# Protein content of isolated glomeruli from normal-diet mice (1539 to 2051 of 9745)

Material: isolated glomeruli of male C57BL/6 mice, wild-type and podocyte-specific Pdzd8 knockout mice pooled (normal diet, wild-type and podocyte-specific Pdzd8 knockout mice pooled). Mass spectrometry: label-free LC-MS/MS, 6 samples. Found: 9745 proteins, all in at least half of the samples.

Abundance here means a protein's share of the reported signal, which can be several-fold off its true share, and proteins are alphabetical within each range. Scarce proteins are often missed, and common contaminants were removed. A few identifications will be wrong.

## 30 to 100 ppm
Gene name	Name
Aacs	Acetoacetyl-CoA synthetase
Abcf2	ATP-binding cassette sub-family F member 2
Abi1	Abl interactor 1
Acaca	Acetyl-CoA carboxylase 1
Acad11	Acyl-CoA dehydrogenase family member 11
Acot2	Acyl-coenzyme A thioesterase 2, mitochondrial
Acot7	Cytosolic acyl coenzyme A thioester hydrolase
Acox3	Peroxisomal acyl-coenzyme A oxidase 3
Acsf2	Medium-chain acyl-CoA ligase ACSF2, mitochondrial
Acsm3	Acyl-coenzyme A synthetase ACSM3, mitochondrial
Actr1a	Alpha-centractin
Acyp2	Acylphosphatase-2
Ada	Adenosine deaminase
Adnp	Activity-dependent neuroprotector homeobox protein
Ado	2-aminoethanethiol dioxygenase
Adprh	ADP-ribosylhydrolase ARH1
Afg3l2	Mitochondrial inner membrane m-AAA protease component AFG3L2
Agk	Acylglycerol kinase, mitochondrial
Agpat3	1-acyl-sn-glycerol-3-phosphate acyltransferase gamma
Agps	Alkyldihydroxyacetonephosphate synthase, peroxisomal
Aimp1	Aminoacyl tRNA synthase complex-interacting multifunctional protein 1
Akap13	A-kinase anchor protein 13
Akap9	A-kinase anchor protein 9
Akr7a2	Aflatoxin B1 aldehyde reductase member 2
Aldh4a1	Delta-1-pyrroline-5-carboxylate dehydrogenase, mitochondrial
Anapc1	Anaphase-promoting complex subunit 1
Angptl2	Angiopoietin-related protein 2
Ankrd44	Serine/threonine-protein phosphatase 6 regulatory ankyrin repeat subunit B
Anks1a	Ankyrin repeat and SAM domain-containing protein 1A
Ano1	Anoctamin-1
Ano6	Anoctamin-6
Anp32b	Acidic leucine-rich nuclear phosphoprotein 32 family member B
Apbb2	Amyloid beta precursor protein binding family B member 2
Apex1	DNA repair nuclease/redox regulator APEX1
Apoe	Apolipoprotein E
Apool	MICOS complex subunit Mic27
Aqr	RNA helicase aquarius
Arap3	Arf-GAP with Rho-GAP domain, ANK repeat and PH domain-containing protein 3
Arf5	ADP-ribosylation factor 5
Arfgap2	ADP-ribosylation factor GTPase-activating protein 2
Arfip1	Arfaptin-1
Arhgap18	Rho GTPase-activating protein 18
Arhgap29	Rho GTPase-activating protein 29
Arhgap31	Rho GTPase-activating protein 31
Arhgap35	Rho GTPase-activating protein 35
Arhgap5	Rho GTPase-activating protein 5
Arhgef11	Rho guanine nucleotide exchange factor (GEF) 11
Arhgef15	Rho guanine nucleotide exchange factor 15
Arid1a	AT-rich interactive domain-containing protein 1A
Arid1b	AT-rich interactive domain-containing protein 1B
Arl1	ADP-ribosylation factor-like protein 1
Arl6ip5	PRA1 family protein 3
Asap1	Arf-GAP with SH3 domain, ANK repeat and PH domain-containing protein 1
Atad1	Outer mitochondrial transmembrane helix translocase
Atg3	Ubiquitin-like-conjugating enzyme ATG3
Atox1	Copper transport protein ATOX1
Atp11c	Phospholipid-transporting ATPase 11C
Atp13a1	Endoplasmic reticulum transmembrane helix translocase
Atp6v1c1	V-type proton ATPase subunit C 1
Atp6v1e1	V-type proton ATPase subunit E 1
Atp6v1f	V-type proton ATPase subunit F
Auh	Methylglutaconyl-CoA hydratase, mitochondrial
Baiap2	BAR/IMD domain-containing adapter protein 2
Bcar1	Breast cancer anti-estrogen resistance protein 1
Bicd2	Protein bicaudal D homolog 2
Blvrb	Flavin reductase (NADPH)
Brox	BRO1 domain-containing protein BROX
Ca13	Carbonic anhydrase 13
Cad	Multifunctional protein CAD
Capg	Macrophage-capping protein
Capn5	Calpain-5
Cars1	Cysteine--tRNA ligase, cytoplasmic
Casp8	Caspase-8
Cbl	E3 ubiquitin-protein ligase CBL
Cbx1	Chromobox protein homolog 1
Ccar1	Cell division cycle and apoptosis regulator protein 1
Ccdc47	PAT complex subunit CCDC47
Ccdc93	Coiled-coil domain-containing protein 93
Cd151	CD151 antigen
Cd200	OX-2 membrane glycoprotein
Cd59a	CD59A glycoprotein
Cdc23	Cell division cycle protein 23 homolog
Cdc37	Hsp90 co-chaperone Cdc37
Cdc42ep1	Cdc42 effector protein 1
Cemip2	Cell surface hyaluronidase
Cep135	Centrosomal protein of 135 kDa
Ces1f	Carboxylesterase 1F
Chchd3	MICOS complex subunit Mic19
Chdh	Choline dehydrogenase, mitochondrial
Chid1	Chitinase domain-containing protein 1
Chmp3	Charged multivesicular body protein 3
Cisd1	CDGSH iron-sulfur domain-containing protein 1
Ckmt1	Creatine kinase U-type, mitochondrial
Cldn5	Claudin-5
Clpb	Mitochondrial disaggregase
Cnp	2',3'-cyclic-nucleotide 3'-phosphodiesterase
Cnpy4	Protein canopy homolog 4
Coasy	Bifunctional coenzyme A synthase
Cobll1	Cordon-bleu protein-like 1
Colgalt1	Procollagen galactosyltransferase 1
Cope	Coatomer subunit epsilon
Copg2	Coatomer subunit gamma-2
Copz1	Coatomer subunit zeta-1
Cox6a1	Cytochrome c oxidase subunit 6A1, mitochondrial
Cpsf1	Cleavage and polyadenylation specificity factor subunit 1
Cpsf7	Cleavage and polyadenylation specificity factor subunit 7
Cpt2	Carnitine O-palmitoyltransferase 2, mitochondrial
Crat	Carnitine O-acetyltransferase
Crip1	Cysteine-rich protein 1
Crocc	Rootletin
Csnk2a1	Casein kinase II subunit alpha
Csnk2a2	Casein kinase II subunit alpha'
Ctbp2	C-terminal-binding protein 2
Ctnnal1	Alpha-catulin
Ctsa	Lysosomal protective protein
Cul1	Cullin-1
Cul4b	Cullin-4B
Cyc1	Cytochrome c1, heme protein, mitochondrial
Cyp27a1	Sterol 26-hydroxylase, mitochondrial
Cyp2s1	Cytochrome P450 2S1
Czib	CXXC motif containing zinc binding protein
Dctn4	Dynactin subunit 4
Ddah1	N(G),N(G)-dimethylarginine dimethylaminohydrolase 1
Decr2	Peroxisomal 2,4-dienoyl-CoA reductase [(3E)-enoyl-CoA-producing]
Dennd4c	DENN domain-containing protein 4C
Dguok	Deoxyguanosine kinase, mitochondrial
Dhrs4	Dehydrogenase/reductase SDR family member 4
Dhrs7	Dehydrogenase/reductase SDR family member 7
Dhx29	ATP-dependent RNA helicase DHX29
Dhx30	ATP-dependent RNA helicase DHX30
Dkc1	H/ACA ribonucleoprotein complex subunit DKC1
Dlc1	Rho GTPase-activating protein 7
Dlg5	Disks large homolog 5
Dmd	Dystrophin
Dmxl1	DmX-like protein 1
Dnaja2	DnaJ homolog subfamily A member 2
Dnajb11	DnaJ homolog subfamily B member 11
Dnajb4	DnaJ homolog subfamily B member 4
Dnajc11	DnaJ homolog subfamily C member 11
Dnm3	Dynamin-3
Dnmt1	DNA (cytosine-5)-methyltransferase 1
Dock8	Dedicator of cytokinesis protein 8
Dpy30	Protein dpy-30 homolog
Drg2	Developmentally-regulated GTP-binding protein 2
Dsp	Desmoplakin
Edc4	Enhancer of mRNA-decapping protein 4
Edf1	Endothelial differentiation-related factor 1
Eif1b	Eukaryotic translation initiation factor 1b
Eif3j1	Eukaryotic translation initiation factor 3 subunit J-A
Eif3k	Eukaryotic translation initiation factor 3 subunit K
Eif4e	Eukaryotic translation initiation factor 4E
Eif4h	Eukaryotic translation initiation factor 4H
Eif5a	Eukaryotic translation initiation factor 5A-1
Elp1	Elongator complex protein 1
Eml4	Echinoderm microtubule-associated protein-like 4
Enah	Protein enabled homolog
Ermp1	Endoplasmic reticulum metallopeptidase 1
Ero1a	ERO1-like protein alpha
Erp29	Endoplasmic reticulum resident protein 29
Exoc1	Exocyst complex component 1
Exoc2	Exocyst complex component 2
Exoc3	Exocyst complex component 3
Exoc6b	Exocyst complex component 6B
Exoc8	Exocyst complex component 8
Fam98b	Protein FAM98B
Fbp1	Fructose-1,6-bisphosphatase 1
Fbxo6	F-box only protein 6
Fgf1	Fibroblast growth factor 1
Fkbp15	FK506-binding protein 15
Fkbp2	Peptidyl-prolyl cis-trans isomerase FKBP2
Fnbp1	Formin-binding protein 1
Fnta	Protein farnesyltransferase/geranylgeranyltransferase type-1 subunit alpha
Fscn1	Fascin
Fth1	Ferritin heavy chain
Fundc2	FUN14 domain-containing protein 2
G3bp2	Ras GTPase-activating protein-binding protein 2
Gak	Cyclin-G-associated kinase
Gatm	Glycine amidinotransferase, mitochondrial
Gbf1	Golgi-specific brefeldin A-resistance guanine nucleotide exchange factor 1
Gbp9	Guanylate-binding protein 9
Get3	ATPase GET3
Gga1	ADP-ribosylation factor-binding protein GGA1
Ggt1	Glutathione hydrolase 1 proenzyme
Ggt5	Glutathione hydrolase 5 proenzyme
Git1	ARF GTPase-activating protein GIT1
Git2	ARF GTPase-activating protein GIT2
Glyr1	Cytokine-like nuclear factor N-PAC
Gmppb	Mannose-1-phosphate guanylyltransferase catalytic subunit beta
Gnai3	Guanine nucleotide-binding protein G(i) subunit alpha-3
Gnaq	Guanine nucleotide-binding protein G(q) subunit alpha
Gnl1	Guanine nucleotide-binding protein-like 1
Gnpda1	Glucosamine-6-phosphate deaminase 1
Golga3	Golgin subfamily A member 3
Gpsm3	G-protein-signaling modulator 3
Gripap1	GRIP1-associated protein 1
Grk2	Beta-adrenergic receptor kinase 1
Gsdmd	Gasdermin-D
Gsto1	Glutathione S-transferase omega-1
Gstt2	Glutathione S-transferase theta-2
Gstt3	Glutathione S-transferase theta-3
Gtf3c1	General transcription factor 3C polypeptide 1
Gyg1	Glycogenin-1
H2-K1	H-2 class I histocompatibility antigen, K-B alpha chain
Hagh	Hydroxyacylglutathione hydrolase, mitochondrial
Hcfc2	Host cell factor 2
Hdac1	Histone deacetylase 1
Hdgfl2	Hepatoma-derived growth factor-related protein 2
Herc4	Probable E3 ubiquitin-protein ligase HERC4
Hmgb3	High mobility group protein B3
Hmgn5	High mobility group nucleosome-binding domain-containing protein 5
Hnrnph2	Heterogeneous nuclear ribonucleoprotein H2
Hnrnph3	Heterogeneous nuclear ribonucleoprotein H3
Hsdl1	Inactive hydroxysteroid dehydrogenase-like protein 1
Hsdl2	Hydroxysteroid dehydrogenase-like protein 2
Hyal2	Hyaluronidase-2
Icam1	Intercellular adhesion molecule 1
Idh3g	Isocitrate dehydrogenase [NAD] subunit gamma 1, mitochondrial
Igf2r	Cation-independent mannose-6-phosphate receptor
Ikbkb	Inhibitor of nuclear factor kappa-B kinase subunit beta
Impdh2	Inosine-5'-monophosphate dehydrogenase 2
Inpp4a	Inositol polyphosphate-4-phosphatase type I A
Ipo7	Importin-7
Irf2bpl	Probable E3 ubiquitin-protein ligase IRF2BPL
Irgm1	Immunity-related GTPase family M protein 1
Isg15	Ubiquitin-like protein ISG15
Isoc1	Isochorismatase domain-containing protein 1
Isoc2a	Isochorismatase domain-containing protein 2A
Ist1	IST1 homolog
Kras	GTPase KRas
Lactb2	Endoribonuclease LACTB2
Lancl1	Glutathione S-transferase LANCL1
Lancl2	LanC-like protein 2
Larp1	La-related protein 1
Larp4	La-related protein 4
Lbr	Delta(14)-sterol reductase LBR
Ldb3	LIM domain-binding protein 3
Lemd3	Inner nuclear membrane protein Man1
Lgals1	Galectin-1
Lgals9	Galectin-9
Limd1	LIM domain-containing protein 1
Lrrc1	Leucine-rich repeat-containing protein 1
Lrrc20	Leucine-rich repeat-containing protein 20
Lrrc57	Leucine-rich repeat-containing protein 57
Lrrc8a	Volume-regulated anion channel subunit LRRC8A
Lypla2	Acyl-protein thioesterase 2
Man2c1	Alpha-mannosidase 2C1
Map1a	Microtubule-associated protein 1A
Map2k4	Dual specificity mitogen-activated protein kinase kinase 4
Map3k20	Mitogen-activated protein kinase kinase kinase 20
Mapk14	Mitogen-activated protein kinase 14
Mark2	Serine/threonine-protein kinase MARK2
Mccc1	Methylcrotonoyl-CoA carboxylase subunit alpha, mitochondrial
Mccc2	Methylcrotonoyl-CoA carboxylase beta chain, mitochondrial
Mcf2l	Guanine nucleotide exchange factor DBS
Mcu	Calcium uniporter protein, mitochondrial
Mertk	Tyrosine-protein kinase Mer
Mesd	LRP chaperone MESD
Metap2	Methionine aminopeptidase 2
Mgst3	Glutathione S-transferase 3, mitochondrial
Mia2	Melanoma inhibitory activity protein 2
Mical1	[F-actin]-monooxygenase MICAL1
Mlec	Malectin
Mmut	Methylmalonyl-CoA mutase, mitochondrial
Mob1b	MOB kinase activator 1B
Mri1	Methylthioribose-1-phosphate isomerase
Mtcl1	Microtubule cross-linking factor 1
Mtco1	Cytochrome c oxidase subunit 1
Mthfd1l	Monofunctional C1-tetrahydrofolate synthase, mitochondrial
Mtmr2	Phosphatidylinositol-3,5-bisphosphate 3-phosphatase MTMR2
Mtss1	Protein MTSS 1
Mtx1	Metaxin-1
Mtx2	Metaxin-2
Myg1	MYG1 exonuclease
Myo10	Unconventional myosin-X
Naxd	ATP-dependent (S)-NAD(P)H-hydrate dehydratase
Nbea	Neurobeachin
Ncbp1	Nuclear cap-binding protein subunit 1
Nceh1	Neutral cholesterol ester hydrolase 1
Nck1	SH2/SH3 adapter protein Nck1
Ncoa5	Nuclear receptor coactivator 5
Ndufa5	NADH dehydrogenase [ubiquinone] 1 alpha subcomplex subunit 5
Ndufb10	NADH dehydrogenase [ubiquinone] 1 beta subcomplex subunit 10
Ndufb5	NADH dehydrogenase [ubiquinone] 1 beta subcomplex subunit 5, mitochondrial
Ndufb7	NADH dehydrogenase [ubiquinone] 1 beta subcomplex subunit 7
Ndufb9	NADH dehydrogenase [ubiquinone] 1 beta subcomplex subunit 9
Ndufs4	NADH dehydrogenase [ubiquinone] iron-sulfur protein 4, mitochondrial
Ndufs7	NADH dehydrogenase [ubiquinone] iron-sulfur protein 7, mitochondrial
Nf1	Neurofibromin
Nipbl	Nipped-B-like protein
Nisch	Nischarin
Nostrin	Nostrin
Nploc4	Nuclear protein localization protein 4 homolog
Nptn	Neuroplastin
Nqo2	Ribosyldihydronicotinamide dehydrogenase [quinone]
Nr3c1	Glucocorticoid receptor
Nrp1	Neuropilin-1
Nsun2	RNA cytosine C(5)-methyltransferase NSUN2
Nub1	NEDD8 ultimate buster 1
Nudt19	Acyl-coenzyme A diphosphatase NUDT19
Nudt5	ADP-sugar pyrophosphatase
Nup107	Nuclear pore complex protein Nup107
Nup133	Nuclear pore complex protein Nup133
Nup153	Nuclear pore complex protein Nup153
Nup160	Nuclear pore complex protein Nup160
Nup214	Nuclear pore complex protein Nup214
Ogt	UDP-N-acetylglucosamine--peptide N-acetylglucosaminyltransferase 110 kDa subunit
Osbpl9	Oxysterol-binding protein-related protein 9
Pacs1	Phosphofurin acidic cluster sorting protein 1
Pak1	Serine/threonine-protein kinase PAK 1
Pank4	4'-phosphopantetheine phosphatase
Pard3	Partitioning defective 3 homolog
Pard6b	Partitioning defective 6 homolog beta
Park7	Parkinson disease protein 7 homolog
Parvb	Beta-parvin
Pbrm1	Protein polybromo-1
Pcif1	mRNA (2'-O-methyladenosine-N(6)-)-methyltransferase
Pcnp	PEST proteolytic signal-containing nuclear protein
Pcnt	Pericentrin
Pcyt1a	Choline-phosphate cytidylyltransferase A
Pdgfrb	Platelet-derived growth factor receptor beta
Pdpr	Pyruvate dehydrogenase phosphatase regulatory subunit, mitochondrial
Pds5a	Sister chromatid cohesion protein PDS5 homolog A
Pdxdc1	Pyridoxal-dependent decarboxylase domain-containing protein 1
Pdzk1	Na(+)/H(+) exchange regulatory cofactor NHE-RF3
Pgp	Glycerol-3-phosphate phosphatase
Piezo1	Piezo-type mechanosensitive ion channel component 1
Pik3c2a	Phosphatidylinositol 4-phosphate 3-kinase C2 domain-containing subunit alpha
Pik3c3	Phosphatidylinositol 3-kinase catalytic subunit type 3
Pitrm1	Presequence protease, mitochondrial
Pkn1	Serine/threonine-protein kinase N1
Pkn2	Serine/threonine-protein kinase N2
Pla2r1	Secretory phospholipase A2 receptor
Plaa	Phospholipase A-2-activating protein
Plcd1	1-phosphatidylinositol 4,5-bisphosphate phosphodiesterase delta-1
Plcg1	1-phosphatidylinositol 4,5-bisphosphate phosphodiesterase gamma-1
Plcg2	1-phosphatidylinositol 4,5-bisphosphate phosphodiesterase gamma-2
Pld1	Phospholipase D1
Plekha2	Pleckstrin homology domain-containing family A member 2
Plin3	Perilipin-3
Plod3	Multifunctional procollagen lysine hydroxylase and glycosyltransferase LH3
Plxnd1	Plexin-D1
Pml	Protein PML
Pmpca	Mitochondrial-processing peptidase subunit alpha
Pmpcb	Mitochondrial-processing peptidase subunit beta
Ppa1	Inorganic pyrophosphatase
Ppa2	Inorganic pyrophosphatase 2, mitochondrial
Ppp1cc	Serine/threonine-protein phosphatase PP1-gamma catalytic subunit
Ppp2r5a	Serine/threonine-protein phosphatase 2A 56 kDa regulatory subunit alpha isoform
Ppp2r5d	Serine/threonine-protein phosphatase 2A 56 kDa regulatory subunit
Ppp6r1	Serine/threonine-protein phosphatase 6 regulatory subunit 1
Preb	Guanine nucleotide-exchange factor SEC12
Prkci	Protein kinase C iota type
Prpf3	U4/U6 small nuclear ribonucleoprotein Prp3
Prune1	Exopolyphosphatase PRUNE1
Psip1	PC4 and SFRS1-interacting protein
Psmb4	Proteasome subunit beta type-4
Psmb8	Proteasome subunit beta type-8
Psmd7	26S proteasome non-ATPase regulatory subunit 7
Psmd9	26S proteasome non-ATPase regulatory subunit 9
Ptgr2	Prostaglandin reductase 2
Ptpn21	Tyrosine-protein phosphatase non-receptor type 21
Ptprd	Receptor-type tyrosine-protein phosphatase delta
Pycr3	Pyrroline-5-carboxylate reductase 3
Q6PIU9	Uncharacterized protein FLJ45252 homolog
QNG1	Queuosine 5'-phosphate N-glycosylase/hydrolase
Rab12	Ras-related protein Rab-12
Rab2a	Ras-related protein Rab-2A
Rab3gap2	Rab3 GTPase-activating protein non-catalytic subunit
Rab6b	Ras-related protein Rab-6B
Ralgapb	Ral GTPase-activating protein subunit beta
Rap1gds1	Rap1 GTPase-GDP dissociation stimulator 1
Raph1	Ras association (RalGDS/AF-6) and pleckstrin homology domains 1
Raver1	Ribonucleoprotein PTB-binding 1
Rbbp7	Histone-binding protein RBBP7
Rbm12	RNA-binding protein 12
Rbm8a	RNA-binding protein 8A
Rcc2	Protein RCC2
Rcsd1	CapZ-interacting protein
Reep5	Receptor expression-enhancing protein 5
Rhob	Rho-related GTP-binding protein RhoB
Rhog	Rho-related GTP-binding protein RhoG
Ripk1	Receptor-interacting serine/threonine-protein kinase 1
Rpl35	Large ribosomal subunit protein uL29
Rprd1b	Regulation of nuclear pre-mRNA domain-containing protein 1B
Rps21	Small ribosomal subunit protein eS21
Rtn3	Reticulon-3
S100a11	Protein S100-A11
S100a9	Protein S100-A9
S100g	Protein S100-G
Safb	Scaffold attachment factor B1
Scfd1	Sec1 family domain-containing protein 1
Scrn3	Secernin-3
Sec22b	Vesicle-trafficking protein SEC22b
Sec24b	Sec24-related gene family, member B (S. cerevisiae)
Sec61a1	Protein transport protein Sec61 subunit alpha isoform 1
Sephs1	Selenide, water dikinase 1
Sf1	Splicing factor 1
Sf3a3	Splicing factor 3A subunit 3
Sh3bp4	SH3 domain-binding protein 4
Sh3glb1	Endophilin-B1
Shroom2	Protein Shroom2
Sin3a	Paired amphipathic helix protein Sin3a
Sipa1	Signal-induced proliferation-associated protein 1
Sipa1l2	Signal-induced proliferation-associated 1-like protein 2
Sirt2	NAD-dependent protein deacetylase sirtuin-2
Slc12a3	Solute carrier family 12 member 3
Slc12a9	Solute carrier family 12 member 9
Slc25a10	Mitochondrial dicarboxylate carrier
Slc25a13	Electrogenic aspartate/glutamate antiporter SLC25A13, mitochondrial
Slc27a3	Long-chain fatty acid transport protein 3
Slc29a1	Equilibrative nucleoside transporter 1
Sltm	SAFB-like transcription modulator
Smarca2	SWI/SNF-related matrix-associated actin-dependent regulator of chromatin subfamily A member 2
Smarca4	SWI/SNF-related matrix-associated actin-dependent regulator of chromatin subfamily A member 4
Smu1	WD40 repeat-containing protein SMU1
Snap23	Synaptosomal-associated protein 23
Snrpa	U1 small nuclear ribonucleoprotein A
Snx18	Sorting nexin-18
Sparc	SPARC
Specc1l	Cytospin-A
Speg	Striated muscle-specific serine/threonine-protein kinase
Srm	Spermidine synthase
Srp54	Signal recognition particle subunit SRP54
Srp68	Signal recognition particle subunit SRP68
Srpra	Signal recognition particle receptor subunit alpha
Srrm2	Serine/arginine repetitive matrix protein 2
Srrt	Serrate RNA effector molecule homolog
Ssr1	Translocon-associated protein subunit alpha
Stag1	Cohesin subunit SA-1
Stag2	Cohesin subunit SA-2
Stat6	Signal transducer and transcription activator 6
Stk26	Serine/threonine-protein kinase 26
Stk3	Serine/threonine-protein kinase 3
Stmn1	Stathmin
Ston2	Stonin-2
Strn3	Striatin-3
Stx4	Syntaxin-4
Stxbp2	Syntaxin-binding protein 2
Sub1	Activated RNA polymerase II transcriptional coactivator p15
Supt6h	Transcription elongation factor SPT6
Tbc1d10a	TBC1 domain family member 10A
Tbc1d2b	TBC1 domain family member 2B
Tbc1d9b	TBC1 domain family member 9B
Tbcd	Tubulin-specific chaperone D
Tcea1	Transcription elongation factor A protein 1
Tek	Angiopoietin-1 receptor
Tfg	TFG protein
Thnsl2	Threonine synthase-like 2
Thoc2	THO complex subunit 2
Timm44	Mitochondrial import inner membrane translocase subunit TIM44
Timm50	Mitochondrial import inner membrane translocase subunit TIM50
Tm9sf2	Transmembrane 9 superfamily member 2
Tmed2	Transmembrane emp24 domain-containing protein 2
Tmem33	Transmembrane protein 33
Tmtc3	Protein O-mannosyl-transferase TMTC3
Tmx1	Thioredoxin-related transmembrane protein 1
Tnc	Tenascin
Tollip	Toll-interacting protein
Tomm34	Mitochondrial import receptor subunit TOM34
Tomm40	Mitochondrial import receptor subunit TOM40 homolog
Tp53bp2	Apoptosis-stimulating of p53 protein 2
Tpp2	Tripeptidyl-peptidase 2
Trappc11	Trafficking protein particle complex subunit 11
Trappc12	Trafficking protein particle complex subunit 12
Trip11	Thyroid hormone receptor interactor 11
Tsg101	Tumor susceptibility gene 101 protein
Tspan8	Tetraspanin-8
U2surp	U2 snRNP-associated SURP motif-containing protein
Uap1l1	UDP-N-acetylhexosamine pyrophosphorylase-like protein 1
Uba3	NEDD8-activating enzyme E1 catalytic subunit
Uba7	Ubiquitin-like modifier-activating enzyme 7
Ubap2l	Ubiquitin-associated protein 2-like
Ubr1	E3 ubiquitin-protein ligase UBR1
Ubtf	Nucleolar transcription factor 1
Ufc1	Ubiquitin-fold modifier-conjugating enzyme 1
Ufd1	Ubiquitin recognition factor in ER-associated degradation protein 1
Ufl1	E3 UFM1-protein ligase 1
Upp1	Uridine phosphorylase 1
Uqcrq	Cytochrome b-c1 complex subunit 8
Usp14	Ubiquitin carboxyl-terminal hydrolase 14
Usp24	Ubiquitin carboxyl-terminal hydrolase 24
Usp39	Ubiquitin carboxyl-terminal hydrolase 39
Usp4	Ubiquitin carboxyl-terminal hydrolase 4
Usp47	Ubiquitin carboxyl-terminal hydrolase 47
Vac14	Protein VAC14 homolog
Vbp1	Prefoldin subunit 3
Vill	Villin-like protein
Vps13a	Intermembrane lipid transfer protein VPS13A
Vps29	Vacuolar protein sorting-associated protein 29
Vps33b	Vacuolar protein sorting-associated protein 33B
Vps36	Vacuolar protein-sorting-associated protein 36
Vps4b	Vacuolar protein sorting-associated protein 4B
Vps51	Vacuolar protein sorting-associated protein 51 homolog
Vta1	Vacuolar protein sorting-associated protein VTA1 homolog
Vtn	Vitronectin
Washc4	WASH complex subunit 4
Washc5	WASH complex subunit 5
Wbp2	WW domain-binding protein 2
Wdfy3	WD repeat and FYVE domain-containing protein 3
Wdr11	WD repeat-containing protein 11
Wdr44	WD repeat-containing protein 44
Wipf1	WAS/WASL-interacting protein family member 1
Wipf2	WAS/WASL-interacting protein family member 2
Wnk1	Serine/threonine-protein kinase WNK1
Xpnpep1	Xaa-Pro aminopeptidase 1
Xpo5	Exportin-5
Xrn1	5'-3' exoribonuclease 1
Xrn2	5'-3' exoribonuclease 2
Zc2hc1a	Zinc finger C2HC domain-containing protein 1A
Zc3hav1	Zinc finger CCCH-type antiviral protein 1
Zfr	Zinc finger RNA-binding protein
Znf512	Zinc finger protein 512
Znfx1	NFX1-type zinc finger-containing protein 1